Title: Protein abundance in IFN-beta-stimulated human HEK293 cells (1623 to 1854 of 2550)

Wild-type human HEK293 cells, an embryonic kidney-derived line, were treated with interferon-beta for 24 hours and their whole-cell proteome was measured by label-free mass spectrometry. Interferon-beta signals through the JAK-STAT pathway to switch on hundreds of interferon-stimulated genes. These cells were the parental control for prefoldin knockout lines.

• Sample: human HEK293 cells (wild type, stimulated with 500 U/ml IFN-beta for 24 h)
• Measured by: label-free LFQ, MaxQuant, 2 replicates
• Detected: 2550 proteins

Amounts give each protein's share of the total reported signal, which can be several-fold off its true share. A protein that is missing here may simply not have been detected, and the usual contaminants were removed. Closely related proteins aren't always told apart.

1623. PRRC2A [P48634]: 69 ppm
1624. MACF1 [Q9UPN3]: 69 ppm
1625. RCOR1 [Q9UKL0]: 68 ppm
1626. NFU1 [Q9UMS0]: 68 ppm
1627. PLAA [Q9Y263]: 68 ppm
1628. CDS2 [O95674]: 68 ppm
1629. MACROH2A2 [Q9P0M6]: 68 ppm
1630. ACOT1/ACOT2 [Q86TX2]: 68 ppm
1631. SCARB2 [Q14108]: 68 ppm
1632. SEPHS1 [P49903]: 68 ppm
1633. WDR44 [Q5JSH3]: 68 ppm
1634. GAPVD1 [Q14C86]: 68 ppm
1635. CSK [P41240]: 68 ppm
1636. XPO7 [Q9UIA9]: 68 ppm
1637. CWF19L1 [Q69YN2]: 68 ppm
1638. ECPAS [Q5VYK3]: 68 ppm
1639. NUP153 [P49790]: 68 ppm
1640. TES [Q9UGI8]: 67 ppm
1641. RABL6 [Q3YEC7]: 67 ppm
1642. GTF3C3 [Q9Y5Q9]: 67 ppm
1643. JPT2 [Q9H910]: 67 ppm
1644. XPOT [O43592]: 67 ppm
1645. CYRIB [Q9NUQ9]: 67 ppm
1646. DCPS [Q96C86]: 67 ppm
1647. MRPL10 [Q7Z7H8]: 67 ppm
1648. NUDCD2 [Q8WVJ2]: 67 ppm
1649. TIGAR [Q9NQ88]: 67 ppm
1650. GNPDA1 [P46926]: 67 ppm
1651. DDX52 [Q9Y2R4]: 67 ppm
1652. BCKDHB [P21953]: 67 ppm
1653. SMARCD1 [Q96GM5]: 66 ppm
1654. GEMIN5 [Q8TEQ6]: 66 ppm
1655. NUP107 [P57740]: 66 ppm
1656. NOL11 [Q9H8H0]: 66 ppm
1657. ANKFY1 [Q9P2R3]: 66 ppm
1658. TSR1 [Q2NL82]: 66 ppm
1659. DFFA [O00273]: 66 ppm
1660. NOL6 [Q9H6R4]: 66 ppm
1661. PRKAA1 [Q13131]: 66 ppm
1662. EIF2B3 [Q9NR50]: 66 ppm
1663. NUP50 [Q9UKX7]: 66 ppm
1664. RAD21 [O60216]: 66 ppm
1665. SHTN1 [A0MZ66]: 66 ppm
1666. UTP18 [Q9Y5J1]: 66 ppm
1667. GTF3C1 [Q12789]: 66 ppm
1668. POLR2A [P24928]: 66 ppm
1669. ALDH1B1 [P30837]: 65 ppm
1670. EPS15L1 [Q9UBC2]: 65 ppm
1671. ACAD9 [Q9H845]: 65 ppm
1672. DNTTIP2 [Q5QJE6]: 65 ppm
1673. CDH2 [P19022]: 65 ppm
1674. POLR1C [O15160]: 65 ppm
1675. OCIAD2 [Q56VL3]: 65 ppm
1676. IFIT5 [Q13325]: 65 ppm
1677. CAMK1 [Q14012]: 65 ppm
1678. RIF1 [Q5UIP0]: 65 ppm
1679. PHIP [Q8WWQ0]: 65 ppm
1680. GALNT2 [Q10471]: 65 ppm
1681. UROD [P06132]: 64 ppm
1682. IDH3G [P51553]: 64 ppm
1683. RPL7L1 [Q6DKI1]: 64 ppm
1684. TBC1D15 [Q8TC07]: 64 ppm
1685. PMVK [Q15126]: 64 ppm
1686. ASF1A [Q9Y294]: 64 ppm
1687. KDM3B [Q7LBC6]: 64 ppm
1688. RRP12 [Q5JTH9]: 64 ppm
1689. SPCS2 [Q15005]: 63 ppm
1690. SPTLC1 [O15269]: 63 ppm
1691. HSPA14 [Q0VDF9]: 63 ppm
1692. CLNS1A [P54105]: 63 ppm
1693. YARS2 [Q9Y2Z4]: 63 ppm
1694. PRIM2 [P49643]: 63 ppm
1695. MRPL46 [Q9H2W6]: 63 ppm
1696. RBM22 [Q9NW64]: 63 ppm
1697. PLK1 [P53350]: 63 ppm
1698. WDR43 [Q15061]: 63 ppm
1699. BROX [Q5VW32]: 63 ppm
1700. DRG2 [P55039]: 63 ppm
1701. NRBP1 [Q9UHY1]: 63 ppm
1702. ATL2 [Q8NHH9]: 63 ppm
1703. NDUFS6 [O75380]: 63 ppm
1704. STAU1 [O95793]: 63 ppm
1705. AP2A1 [O95782]: 62 ppm
1706. WTAP [Q15007]: 62 ppm
1707. CLPX [O76031]: 62 ppm
1708. ADI1 [Q9BV57]: 62 ppm
1709. COX6B1 [P14854]: 62 ppm
1710. DST [Q03001]: 62 ppm
1711. MRPL49 [Q13405]: 62 ppm
1712. MAN2B1 [O00754]: 62 ppm
1713. FANCI [Q9NVI1]: 62 ppm
1714. CDK11A/CDK11B [Q9UQ88]: 62 ppm
1715. SUMF2 [Q8NBJ7]: 62 ppm
1716. CHTOP [Q9Y3Y2]: 62 ppm
1717. PRPF3 [O43395]: 62 ppm
1718. YLPM1 [P49750]: 62 ppm
1719. IWS1 [Q96ST2]: 62 ppm
1720. TRIP12 [Q14669]: 62 ppm
1721. ATP13A1 [Q9HD20]: 62 ppm
1722. PPIH [O43447]: 62 ppm
1723. DDX20 [Q9UHI6]: 62 ppm
1724. RALA [P11233]: 62 ppm
1725. UBQLN2 [Q9UHD9]: 62 ppm
1726. YME1L1 [Q96TA2]: 61 ppm
1727. UTP14A [Q9BVJ6]: 61 ppm
1728. HMBS [P08397]: 61 ppm
1729. GGA1 [Q9UJY5]: 61 ppm
1730. TBL3 [Q12788]: 61 ppm
1731. NUP160 [Q12769]: 61 ppm
1732. CADM1 [Q9BY67]: 61 ppm
1733. EIF2B1 [Q14232]: 61 ppm
1734. CTSA [P10619]: 61 ppm
1735. RABEP1 [Q15276]: 61 ppm
1736. CORO7 [P57737]: 61 ppm
1737. CDC73 [Q6P1J9]: 61 ppm
1738. SKIC3 [Q6PGP7]: 61 ppm
1739. LYAR [Q9NX58]: 61 ppm
1740. RPE [Q96AT9]: 61 ppm
1741. PANK4 [Q9NVE7]: 60 ppm
1742. TLE3 [Q04726]: 60 ppm
1743. ITGAV [P06756]: 60 ppm
1744. OGDH [Q02218]: 60 ppm
1745. TNPO3 [Q9Y5L0]: 60 ppm
1746. TBRG4 [Q969Z0]: 60 ppm
1747. DIMT1 [Q9UNQ2]: 60 ppm
1748. EXOC7 [Q9UPT5]: 60 ppm
1749. DNAJB11 [Q9UBS4]: 60 ppm
1750. PDXK [O00764]: 60 ppm
1751. SEH1L [Q96EE3]: 60 ppm
1752. CCAR1 [Q8IX12]: 60 ppm
1753. SDSL [Q96GA7]: 60 ppm
1754. UQCR10 [Q9UDW1]: 60 ppm
1755. BMS1 [Q14692]: 59 ppm
1756. PAPSS1 [O43252]: 59 ppm
1757. SPATS2L [Q9NUQ6]: 59 ppm
1758. PPP1R14B [Q96C90]: 59 ppm
1759. OVCA2 [Q8WZ82]: 59 ppm
1760. SART3 [Q15020]: 59 ppm
1761. PICALM [Q13492]: 59 ppm
1762. HTATSF1 [O43719]: 59 ppm
1763. FIP1L1 [Q6UN15]: 59 ppm
1764. MRPS22 [P82650]: 59 ppm
1765. TACC3 [Q9Y6A5]: 58 ppm
1766. SLC12A2 [P55011]: 58 ppm
1767. PTK7 [Q13308]: 58 ppm
1768. GPHN [Q9NQX3]: 58 ppm
1769. CYP51A1 [Q16850]: 58 ppm
1770. COPS6 [Q7L5N1]: 58 ppm
1771. DUSP3 [P51452]: 58 ppm
1772. OGT [O15294]: 58 ppm
1773. CCDC124 [Q96CT7]: 58 ppm
1774. BRCC3 [P46736]: 58 ppm
1775. NOL10 [Q9BSC4]: 58 ppm
1776. ROCK1 [Q13464]: 58 ppm
1777. DNAJC2 [Q99543]: 58 ppm
1778. PKN2 [Q16513]: 58 ppm
1779. WDR3 [Q9UNX4]: 58 ppm
1780. PRPF4 [O43172]: 58 ppm
1781. PPME1 [Q9Y570]: 58 ppm
1782. NCLN [Q969V3]: 58 ppm
1783. PAK4 [O96013]: 58 ppm
1784. GPKOW [Q92917]: 58 ppm
1785. UNC119B [A6NIH7]: 58 ppm
1786. IRF2BP2 [Q7Z5L9]: 58 ppm
1787. ENAH [Q8N8S7]: 57 ppm
1788. PRRC2C [Q9Y520]: 57 ppm
1789. EXOSC8 [Q96B26]: 57 ppm
1790. NDC80 [O14777]: 57 ppm
1791. ACAA1 [P09110]: 57 ppm
1792. DCTN4 [Q9UJW0]: 57 ppm
1793. OXSR1 [O95747]: 57 ppm
1794. PCID2 [Q5JVF3]: 57 ppm
1795. DIP2B [Q9P265]: 57 ppm
1796. CTNNB1 [P35222]: 57 ppm
1797. LRRC1 [Q9BTT6]: 57 ppm
1798. TMEM97 [Q5BJF2]: 57 ppm
1799. RPAP3 [Q9H6T3]: 57 ppm
1800. EXOSC7 [Q15024]: 57 ppm
1801. ACYP1 [P07311]: 57 ppm
1802. CBR3 [O75828]: 57 ppm
1803. UBE2S [Q16763]: 56 ppm
1804. POLD2 [P49005]: 56 ppm
1805. SMNDC1 [O75940]: 56 ppm
1806. CPD [O75976]: 56 ppm
1807. SMN1 [Q16637]: 56 ppm
1808. GNL2 [Q13823]: 56 ppm
1809. TACO1 [Q9BSH4]: 56 ppm
1810. PDS5B [Q9NTI5]: 56 ppm
1811. DHX29 [Q7Z478]: 56 ppm
1812. CNPY3 [Q9BT09]: 56 ppm
1813. NUBP2 [Q9Y5Y2]: 56 ppm
1814. KIF23 [Q02241]: 56 ppm
1815. STXBP2 [Q15833]: 56 ppm
1816. ATP6V1H [Q9UI12]: 56 ppm
1817. MXRA7 [P84157]: 56 ppm
1818. HTRA2 [O43464]: 55 ppm
1819. GTF2F1 [P35269]: 55 ppm
1820. LAS1L [Q9Y4W2]: 55 ppm
1821. NAPRT [Q6XQN6]: 55 ppm
1822. ABCB1 [P08183]: 55 ppm
1823. TPP2 [P29144]: 55 ppm
1824. HECTD1 [Q9ULT8]: 55 ppm
1825. FTO [Q9C0B1]: 55 ppm
1826. GOLPH3 [Q9H4A6]: 55 ppm
1827. PYM1 [Q9BRP8]: 55 ppm
1828. GFM2 [Q969S9]: 55 ppm
1829. TJP1 [Q07157]: 55 ppm
1830. PPP6C [O00743]: 54 ppm
1831. RPRD1B [Q9NQG5]: 54 ppm
1832. TNPO2 [O14787]: 54 ppm
1833. PLEC [Q15149]: 54 ppm
1834. NUP37 [Q8NFH4]: 54 ppm
1835. ZW10 [O43264]: 54 ppm
1836. REXO2 [Q9Y3B8]: 54 ppm
1837. CARS1 [P49589]: 54 ppm
1838. MAEA [Q7L5Y9]: 54 ppm
1839. PPAN [Q9NQ55]: 54 ppm
1840. GIPC1 [O14908]: 54 ppm
1841. SART1 [O43290]: 54 ppm
1842. PPIG [Q13427]: 54 ppm
1843. ENPP1 [P22413]: 54 ppm
1844. ENPP4 [Q9Y6X5]: 54 ppm
1845. EXOSC10 [Q01780]: 54 ppm
1846. IGBP1 [P78318]: 54 ppm
1847. ALKBH5 [Q6P6C2]: 54 ppm
1848. TAB1 [Q15750]: 54 ppm
1849. SCYL1 [Q96KG9]: 54 ppm
1850. WDR26 [Q9H7D7]: 53 ppm
1851. P3H1 [Q32P28]: 53 ppm
1852. RPS15 [P62841]: 53 ppm
1853. TARS2 [Q9BW92]: 53 ppm
1854. KIF2A [O00139]: 53 ppm